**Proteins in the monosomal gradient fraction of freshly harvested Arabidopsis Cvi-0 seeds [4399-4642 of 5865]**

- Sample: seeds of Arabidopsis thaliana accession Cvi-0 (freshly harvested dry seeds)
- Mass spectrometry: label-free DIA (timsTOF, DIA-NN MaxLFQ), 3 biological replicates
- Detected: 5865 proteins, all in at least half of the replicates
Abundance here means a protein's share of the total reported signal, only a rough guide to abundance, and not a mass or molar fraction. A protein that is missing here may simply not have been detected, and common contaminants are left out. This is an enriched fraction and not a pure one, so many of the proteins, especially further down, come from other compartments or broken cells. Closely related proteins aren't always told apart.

At1g15480 (Pentatricopeptide repeat-containing protein At1g15480, mitochondrial): 6.7 ppm, annotated in: mitochondrion; At1g48660 (Auxin-responsive GH3 family protein): 6.7 ppm; At5g11580 (AT5g11580/F15N18_170): 6.7 ppm; ATSEC20 (At3g24315): 6.7 ppm; SPY (Probable UDP-N-acetylglucosamine--peptide N-acetylglucosaminyltransferase SPINDLY): 6.7 ppm, annotated in: cytoplasm and nucleus; ANNAT7 (Annexin D7): 6.7 ppm; SMG7 (Nonsense-mediated mRNA decay factor SMG7): 6.7 ppm, annotated in: cytoplasm and p-body; CDC48B (Cell division control protein 48 homolog B): 6.7 ppm, annotated in: nucleus and cytoplasm; NIT4 (Bifunctional nitrilase/nitrile hydratase NIT4): 6.7 ppm, annotated in: cell membrane; CID9 (Polyadenylate-binding protein-interacting protein 9): 6.7 ppm, annotated in: nucleus; At3g26560 (Probable pre-mRNA-splicing factor ATP-dependent RNA helicase DEAH5): 6.6 ppm, annotated in: nucleus; MHK10.17 (Alpha/beta-Hydrolases superfamily protein): 6.6 ppm; UTR6 (CMP-sialic acid transporter 3): 6.6 ppm, annotated in: Golgi.
PPC3 (Phosphoenolpyruvate carboxylase 3): 6.6 ppm, annotated in: cytoplasm; At5g03900 (Uncharacterized protein At5g03900, chloroplastic): 6.6 ppm, annotated in: plastid and chloroplast; SYNO (Asparagine--tRNA ligase, chloroplastic/mitochondrial): 6.6 ppm, annotated in: plastid and chloroplast; PME18 (Pectinesterase/pectinesterase inhibitor 18): 6.6 ppm, annotated in: secreted and cell wall; ALA8 (Probable phospholipid-transporting ATPase 8): 6.6 ppm, annotated in: membrane; SAT3 (Serine acetyltransferase 3, mitochondrial): 6.6 ppm, annotated in: mitochondrion; EMB2761 (Threonine--tRNA ligase, chloroplastic/mitochondrial 2): 6.6 ppm, annotated in: plastid and chloroplast; AAC2 (ADP,ATP carrier protein 2, mitochondrial): 6.6 ppm, annotated in: mitochondrion; MOP10.6 (Outer membrane OMP85 family protein): 6.6 ppm; At3g07640 (At3g07640): 6.6 ppm; At2g22425 (Signal peptidase complex subunit 1): 6.6 ppm, annotated in: endoplasmic reticulum; At1g52730 (Serine-threonine kinase receptor-associated protein): 6.6 ppm; PHB1 (Prohibitin-1, mitochondrial): 6.6 ppm, annotated in: mitochondrion.
At5g23535 (50S ribosomal protein L24): 6.6 ppm; T31B5_130 (Uncharacterized protein At5g13310): 6.6 ppm; ANN6 (Annexin D6): 6.6 ppm; LOX1 (Linoleate 9S-lipoxygenase 1): 6.6 ppm, annotated in: cytoplasm; MBG8.21 (AT5g54940/MBG8_21): 6.6 ppm; NUP93B (Nuclear pore complex protein NUP93B): 6.5 ppm, annotated in: nucleus and nuclear pore complex; S-ACP-DES3 (Stearoyl-[acyl-carrier-protein] 9-desaturase 3, chloroplastic): 6.5 ppm, annotated in: plastid and chloroplast; AMP1 (Probable glutamate carboxypeptidase AMP1): 6.5 ppm, annotated in: endoplasmic reticulum; MWD22.21 (Acid phosphatase): 6.5 ppm; RH40 (DEAD-box ATP-dependent RNA helicase 40): 6.5 ppm, annotated in: nucleus; LDL1 (Lysine-specific histone demethylase 1 homolog 1): 6.5 ppm, annotated in: nucleus and cytoplasm; CCZ1A (Vacuolar fusion protein CCZ1 homolog A): 6.5 ppm, annotated in: endosome and prevacuolar compartment; NADK2 (NAD kinase 2, chloroplastic): 6.5 ppm, annotated in: plastid and chloroplast.
At4g39860 (Hematological/neurological-like protein): 6.5 ppm; At3g12760 (Defective in cullin neddylation protein): 6.5 ppm; SBT1.3 (Subtilisin-like protease SBT1.3): 6.5 ppm, annotated in: secreted; GAMT1 (Gibberellic acid methyltransferase 1): 6.5 ppm; At2g38000 (Chaperone protein dnaJ-like protein): 6.5 ppm; MED33B (Mediator of RNA polymerase II transcription subunit 33B): 6.5 ppm, annotated in: nucleus; RBP47B (Polyadenylate-binding protein RBP47B): 6.5 ppm, annotated in: nucleus and cytoplasmic granule; TPS5 (Alpha,alpha-trehalose-phosphate synthase [UDP-forming] 5): 6.5 ppm; PNP2 (Polyribonucleotide nucleotidyltransferase 2, mitochondrial): 6.5 ppm, annotated in: mitochondrion; At1g51560 (Pyridoxamine 5'-phosphate oxidase family protein): 6.4 ppm; OFUT13 (O-fucosyltransferase 13): 6.4 ppm, annotated in: membrane; At2g37050 (Leucine-rich repeat protein kinase family protein): 6.4 ppm; At4g30500 (At4g30500): 6.4 ppm.
LTO1 (Thiol-disulfide oxidoreductase LTO1): 6.4 ppm, annotated in: plastid and chloroplast; CAMTA4 (Calmodulin-binding transcription activator 4): 6.4 ppm, annotated in: nucleus; MUR1 (GDP-mannose 4,6 dehydratase 2): 6.4 ppm; At2g42170 (Actin family protein): 6.4 ppm; RPA2B (Replication protein A 32 kDa subunit B): 6.4 ppm, annotated in: nucleus; MOS4 (Pre-mRNA-splicing factor SPF27 homolog): 6.4 ppm, annotated in: nucleus; At3g23600 (AT3g23600/MDB19_9): 6.4 ppm; At5g39570 (Uncharacterized protein At5g39570): 6.4 ppm; QS (Quinolinate synthase, chloroplastic): 6.4 ppm, annotated in: plastid and chloroplast; BIR2 (Inactive LRR receptor-like serine/threonine-protein kinase BIR2): 6.4 ppm, annotated in: cell membrane; At1g65010 (Putative WEB family protein At1g65010, chloroplastic): 6.4 ppm, annotated in: plastid and chloroplast; At1g15740 (Leucine-rich repeat family protein): 6.4 ppm; At5g22080 (Chaperone DnaJ-domain superfamily protein): 6.4 ppm.
At1g06470 (Probable sugar phosphate/phosphate translocator At1g06470): 6.4 ppm, annotated in: membrane; KAO2 (Ent-kaurenoic acid oxidase 2): 6.4 ppm, annotated in: endoplasmic reticulum; NPF2.10 (Protein NRT1/ PTR FAMILY 2.10): 6.4 ppm, annotated in: cell membrane; RTNLB16 (Reticulon-like protein B16): 6.4 ppm, annotated in: endoplasmic reticulum; HCF173 (Protein HIGH CHLOROPHYLL FLUORESCENCE PHENOTYPE 173, chloroplastic): 6.4 ppm, annotated in: plastid and chloroplast; BRIX1-2 (Ribosome biogenesis protein BRX1 homolog 2): 6.4 ppm, annotated in: nucleus and nucleolus; At4g38890 (tRNA-dihydrouridine(47) synthase [NAD(P)(+)]-like): 6.4 ppm; TPST (Protein-tyrosine sulfotransferase): 6.3 ppm, annotated in: Golgi; PTAC3 (Plastid transcriptionally active 3): 6.3 ppm; MAA3 (Probable helicase MAGATAMA 3): 6.3 ppm, annotated in: nucleus; CSN6A (COP9 signalosome complex subunit 6a): 6.3 ppm, annotated in: cytoplasm and nucleus; At1g30130 (AT1G30130 protein): 6.3 ppm; NIR1 (Ferredoxin--nitrite reductase, chloroplastic): 6.3 ppm, annotated in: plastid and chloroplast.
C7A10.170 (At4g37190): 6.3 ppm; LOG2 (Probable E3 ubiquitin-protein ligase LOG2): 6.3 ppm, annotated in: cell membrane; ALIS1/ALIS3 (ALA-interacting subunit 1): 6.3 ppm, annotated in: Golgi and prevacuolar compartment membrane; ATMRK1 (non-specific serine/threonine protein kinase): 6.3 ppm; TOC33 (Translocase of chloroplast 33, chloroplastic): 6.3 ppm, annotated in: plastid and chloroplast; At5g64816 (Uncharacterized protein At5g64816): 6.3 ppm; At1g07990 (At1g07990/T6D22_5): 6.3 ppm; CSN8 (COP9 signalosome complex subunit 8): 6.3 ppm, annotated in: cytoplasm and nucleus; ELM1 (Mitochondrial fission protein ELM1): 6.3 ppm, annotated in: mitochondrion; ABCG34 (ABC transporter G family member 34): 6.3 ppm, annotated in: membrane; PICL (Myosin heavy chain, embryonic smooth protein): 6.3 ppm; At2g02570 (Nucleic acid binding/RNA binding protein): 6.3 ppm; At1g56145 (non-specific serine/threonine protein kinase): 6.3 ppm.
FRS3 (Protein FAR1-RELATED SEQUENCE 3): 6.3 ppm, annotated in: nucleus; At5g49980 (Transport inhibitor response 1-like protein): 6.3 ppm, annotated in: nucleus; MTH12.2 (Very-long-chain (3R)-3-hydroxyacyl-CoA dehydratase): 6.3 ppm; AP5M (AP-5 complex subunit mu): 6.2 ppm, annotated in: cytoplasmic vesicle membrane; HINT (HISTIDINE TRIAD NUCLEOTIDE-BINDING 2): 6.2 ppm; XI-I (Myosin-15): 6.2 ppm, annotated in: cytoplasm and nucleus; At3g48460 (GDSL esterase/lipase At3g48460): 6.2 ppm, annotated in: secreted; At1g12930 (ARM repeat superfamily protein): 6.2 ppm; UGT86A2 (UDP-glycosyltransferase 86A2): 6.2 ppm; EXPA13 (Expansin-A13): 6.2 ppm, annotated in: secreted and cell wall; GAMMACA1 (Gamma carbonic anhydrase 1, mitochondrial): 6.2 ppm, annotated in: mitochondrion; NHL39 (Late embryogenesis abundant (LEA) hydroxyproline-rich glycoprotein family): 6.2 ppm; At4g04180 (P-loop containing nucleoside triphosphate hydrolases superfamily protein): 6.2 ppm.
BSK8 (Serine/threonine-protein kinase BSK8): 6.2 ppm, annotated in: cell membrane; PCBER1 (Phenylcoumaran benzylic ether reductase 1): 6.2 ppm; WAP (WPP domain-associated protein): 6.2 ppm, annotated in: Golgi and cytoplasm; At2g01220 (Nucleotidylyl transferase superfamily protein): 6.2 ppm; ADNT1 (Mitochondrial adenine nucleotide transporter ADNT1): 6.2 ppm, annotated in: mitochondrion; At2g36360 (Galactose oxidase/kelch repeat superfamily protein): 6.2 ppm; TIC32 (Short-chain dehydrogenase TIC 32, chloroplastic): 6.2 ppm, annotated in: plastid and chloroplast; At1g75210 (Cytosolic IMP-GMP specific 5-nucleotidase, putative): 6.2 ppm; At5g52180 (Dbj|BAA83359.1): 6.2 ppm; PERK1 (Proline-rich receptor-like protein kinase PERK1): 6.2 ppm, annotated in: cell membrane; ABCC4 (ABC transporter C family member 4): 6.2 ppm, annotated in: cell membrane and vacuole; At5g14550 (At5g14550): 6.2 ppm; MRN17.8 (Eukaryotic aspartyl protease family protein): 6.2 ppm.
At1g18610 (F25I16.5 protein): 6.2 ppm; TPR10 (Ankyrin repeat family protein): 6.1 ppm; At1g30440 (BTB/POZ domain-containing protein At1g30440): 6.1 ppm; RLPH2 (Tyrosine-protein phosphatase RLPH2): 6.1 ppm, annotated in: cytoplasm and cytosol; At5g25070 (Neurofilament light protein): 6.1 ppm; HEXO2 (Beta-hexosaminidase 2): 6.1 ppm, annotated in: cell membrane; At4g28200 (At4g28200): 6.1 ppm; At1g64840 (F-box/kelch-repeat protein At1g64840): 6.1 ppm; CSU2 (Protein COP1 SUPPRESSOR 2): 6.1 ppm, annotated in: nucleus; At2g16940 (Splicing factor, CC1-like protein): 6.1 ppm; HCC2 (Protein SCO1 homolog 2, mitochondrial): 6.1 ppm, annotated in: mitochondrion; AHL14 (AT-hook motif nuclear-localized protein 14): 6.1 ppm, annotated in: nucleus; MHJ24.7 (At5g64090): 6.1 ppm.
LEC (Lectin-like protein LEC): 6.1 ppm, annotated in: secreted and extracellular space; DNAJ (At2g20560/T13C7.15): 6.1 ppm; PPD7 (PsbP domain-containing protein 7, chloroplastic): 6.1 ppm, annotated in: plastid and chloroplast; CLC-F (Chloride channel protein CLC-f): 6.1 ppm, annotated in: membrane; At2g30695 (peptidylprolyl isomerase): 6.1 ppm; NUDT14 (Nudix hydrolase 14, chloroplastic): 6 ppm, annotated in: plastid and chloroplast; RRP44A (Exosome complex exonuclease RRP44 homolog A): 6 ppm, annotated in: nucleus; RRP42 (Ribosomal RNA-processing protein 42): 6 ppm; MURE (UDP-N-acetylmuramoyl-L-alanyl-D-glutamate--2,6-diaminopimelate ligase MurE homolog, chloroplastic): 6 ppm, annotated in: plastid and chloroplast; At3g17365 (S-adenosyl-L-methionine-dependent methyltransferases superfamily protein): 6 ppm; RABE1E (Ras-related protein RABE1e): 6 ppm, annotated in: Golgi and cell membrane; TGA5 (Transcription factor TGA5): 6 ppm, annotated in: nucleus; B''DELTA (Probable serine/threonine protein phosphatase 2A regulatory subunit B''delta): 6 ppm.
SRFR1 (Suppressor of RPS4-RLD 1): 6 ppm, annotated in: nucleus and cytoplasm; ACBP5 (Acyl-CoA-binding domain-containing protein 5): 6 ppm, annotated in: cytoplasm; BCHB (BEACH domain-containing protein B): 6 ppm; RAP2-1 (Ethylene-responsive transcription factor RAP2-1): 6 ppm, annotated in: nucleus; UDP-GALT1/GONST5 (UDP-galactose transporter 1): 6 ppm, annotated in: membrane; MFB16.9 (SEC12-like protein): 6 ppm; At1g43690 (At1g43690/F2J6_4): 6 ppm; TOM20-3 (Mitochondrial import receptor subunit TOM20-3): 6 ppm, annotated in: mitochondrion; PIR (Protein PIR): 6 ppm; At5g17000 (2-alkenal reductase [NAD(P)(+)]): 6 ppm; UGT76C4 (UDP-glycosyltransferase 76C4): 6 ppm; GHR1 (LRR receptor-like serine/threonine-protein kinase GHR1): 6 ppm, annotated in: cell membrane; PYL2 (Abscisic acid receptor PYL2): 6 ppm, annotated in: cytoplasm and nucleus.
GCP2 (Gamma-tubulin complex component 2): 6 ppm, annotated in: cytoplasm and cytoskeleton; NTRC (NADPH-dependent thioredoxin reductase 3): 6 ppm, annotated in: plastid and chloroplast; LRR1 (Leucine-rich repeat protein 1): 5.9 ppm; CURT1B (Protein CURVATURE THYLAKOID 1B, chloroplastic): 5.9 ppm, annotated in: plastid and chloroplast; CW7 (CW7): 5.9 ppm; At3g05520 (F-actin-capping protein subunit alpha): 5.9 ppm; KEA2 (K(+) efflux antiporter 2, chloroplastic): 5.9 ppm, annotated in: plastid and chloroplast; STY46 (Serine/threonine-protein kinase STY46): 5.9 ppm, annotated in: cytoplasm and cytosol; TBL18 (Protein trichome birefringence-like 18): 5.9 ppm, annotated in: membrane; At5g60760 (P-loop NTPase domain-containing protein LPA1 homolog 1): 5.9 ppm; At2g15730 (At2g15730): 5.9 ppm; NFS2 (Cysteine desulfurase 1, chloroplastic): 5.9 ppm, annotated in: plastid and chloroplast; ATFDB2 (F-box protein (DUF295)): 5.9 ppm.
FAO4A (Long-chain-alcohol oxidase FAO4A): 5.9 ppm, annotated in: membrane; STL1 (Probable glycosyltransferase STELLO1): 5.9 ppm, annotated in: Golgi; MIO24.2 (At5g51840): 5.9 ppm; At2g18990 (Thioredoxin domain-containing protein 9 homolog): 5.9 ppm; At3g58530 (F-box protein At3g58530): 5.9 ppm; HLP1 (RNA-binding (RRM/RBD/RNP motifs) family protein): 5.9 ppm; MDF20.11 (RNA-binding (RRM/RBD/RNP motifs) family protein): 5.8 ppm; At2g19490 (DNA repair protein recA homolog 3, mitochondrial): 5.8 ppm, annotated in: mitochondrion; BGAL4 (Beta-galactosidase 4): 5.8 ppm, annotated in: secreted and extracellular space; DCI1 (Delta(3,5)-Delta(2,4)-dienoyl-CoA isomerase, peroxisomal): 5.8 ppm, annotated in: peroxisome; FLA13 (Fasciclin-like arabinogalactan protein 13): 5.8 ppm, annotated in: cell membrane; SPI (Protein SPIRRIG): 5.8 ppm, annotated in: cytoplasm and p-body; PHOT1 (Phototropin-1): 5.8 ppm, annotated in: cell membrane and cytoplasm.
PHOX4 (Protein PHOX4): 5.8 ppm; RLP55 (Receptor-like protein 55): 5.8 ppm, annotated in: cell membrane; 1g52420 (AT3g15940/MVC8_7): 5.8 ppm; YBEY (Endoribonuclease YBEY, chloroplastic): 5.8 ppm, annotated in: plastid and chloroplast; LTPG11 (Non-specific lipid transfer protein GPI-anchored 11): 5.8 ppm, annotated in: cell membrane and secreted; ABCB6/ABCB20 (ABC transporter B family member 6): 5.8 ppm, annotated in: membrane; SEC15A (Exocyst complex component SEC15A): 5.8 ppm, annotated in: cytoplasm and cytosol; ARL8A (ADP-ribosylation factor-like protein 8a): 5.8 ppm, annotated in: late endosome membrane and lysosome; KEG (E3 ubiquitin-protein ligase KEG): 5.8 ppm, annotated in: Golgi and early endosome; TIG (Trigger factor-like protein TIG, Chloroplastic): 5.8 ppm, annotated in: plastid and chloroplast; At1g56660 (F25P12.91 protein): 5.8 ppm; AEE21 (Probable acyl-activating enzyme 21): 5.8 ppm; F24I3.80 (At3g57000): 5.7 ppm.
FIP2 (FH protein interacting protein FIP2): 5.7 ppm; BAG5 (BAG family molecular chaperone regulator 5, mitochondrial): 5.7 ppm, annotated in: mitochondrion; CCR4-2 (Carbon catabolite repressor protein 4 homolog 2): 5.7 ppm, annotated in: nucleus and cytoplasm; At4g32290 (At4g32290): 5.7 ppm; At2g34750 (RNA polymerase I specific transcription initiation factor RRN3 protein): 5.7 ppm; TBP1 (TATA-box-binding protein 1): 5.7 ppm, annotated in: nucleus; TUN (UDP-glycosyltransferase TURAN): 5.7 ppm, annotated in: endoplasmic reticulum; PAP5 (Probable plastid-lipid-associated protein 5, chloroplastic): 5.7 ppm, annotated in: plastid and chloroplast; PEX6 (Peroxisomal ATPase PEX6): 5.7 ppm, annotated in: cytoplasm and cytosol; At3g19950 (E3 ubiquitin-protein ligase RING1-like): 5.7 ppm; At2g46890 (3-oxo-5-alpha-steroid 4-dehydrogenase (DUF1295)): 5.7 ppm; At4g24100 (Protein kinase superfamily protein): 5.7 ppm; At2g28310 (Trimethylguanosine synthase (DUF707)): 5.7 ppm.
CHR10 (Probable helicase CHR10): 5.7 ppm, annotated in: nucleus; ENDO1 (Endonuclease 1): 5.7 ppm; LIF2 (Heterogeneous nuclear ribonucleoprotein Q): 5.7 ppm, annotated in: nucleus and cytoplasm; AIRP2 (E3 ubiquitin-protein ligase AIRP2): 5.7 ppm, annotated in: cytoplasm and cytosol; LCMT1 (Leucine carboxyl methyltransferase 1 homolog): 5.7 ppm, annotated in: cytoplasm and membrane; At3g47910 (Ubiquitin carboxyl-terminal hydrolase-related protein): 5.7 ppm; RH35 (DEAD-box ATP-dependent RNA helicase 35): 5.7 ppm; At3g17430 (Probable sugar phosphate/phosphate translocator At3g17430): 5.7 ppm, annotated in: membrane; MCO15.16 (At5g55210): 5.7 ppm; PTI12 (PTI1-like tyrosine-protein kinase 2): 5.7 ppm; RPS7 (Small ribosomal subunit protein uS7m): 5.7 ppm, annotated in: mitochondrion; SD25 (G-type lectin S-receptor-like serine/threonine-protein kinase SD2-5): 5.7 ppm, annotated in: membrane; At1g11820 (Glucan endo-1,3-beta-glucosidase 1): 5.7 ppm, annotated in: cell membrane.
ERDJ3A (DnaJ protein ERDJ3A): 5.7 ppm, annotated in: endoplasmic reticulum; At4g21700 (RING-type E3 ubiquitin transferase): 5.7 ppm; At5g45020 (AT5g45020/K21C13_21): 5.7 ppm; IRE1B (Serine/threonine-protein kinase/endoribonuclease IRE1b): 5.7 ppm, annotated in: endoplasmic reticulum; GSTU27 (Glutathione S-transferase U27): 5.7 ppm, annotated in: cytoplasm and cytosol; BFRUCT4 (Acid beta-fructofuranosidase 4, vacuolar): 5.7 ppm, annotated in: vacuole and endoplasmic reticulum; RAD23A (Probable ubiquitin receptor RAD23a): 5.7 ppm, annotated in: nucleus and cytoplasm; ABCG11 (ABC transporter G family member 11): 5.7 ppm, annotated in: cell membrane; At3g09890 (Ankyrin repeat family protein): 5.7 ppm; GTS1 (WD repeat-containing protein GTS1): 5.7 ppm; GET1 (Protein GET1): 5.7 ppm, annotated in: endoplasmic reticulum; At1g08880/At1g54690 (Probable histone H2AXa): 5.7 ppm, annotated in: nucleus and chromosome; RPA2A (Replication protein A 32 kDa subunit A): 5.7 ppm, annotated in: nucleus.
At1g62730 (At1g62730): 5.6 ppm; At5g27390/F21A20_100 (Large ribosomal subunit protein mL45): 5.6 ppm; At5g05200 (Uncharacterized aarF domain-containing protein kinase At5g05200, chloroplastic): 5.6 ppm, annotated in: plastid and chloroplast; DTX33 (Protein DETOXIFICATION 33): 5.6 ppm, annotated in: membrane; PDE331 (Expressed protein): 5.6 ppm; NAP1 (Protein NAP1): 5.6 ppm; At3g28670 (Oxidoreductase, zinc-binding dehydrogenase family protein): 5.6 ppm; WNK6 (Probable serine/threonine-protein kinase WNK6): 5.6 ppm; CPK9 (Calcium-dependent protein kinase 9): 5.6 ppm, annotated in: cell membrane; COR47 (Dehydrin COR47): 5.6 ppm.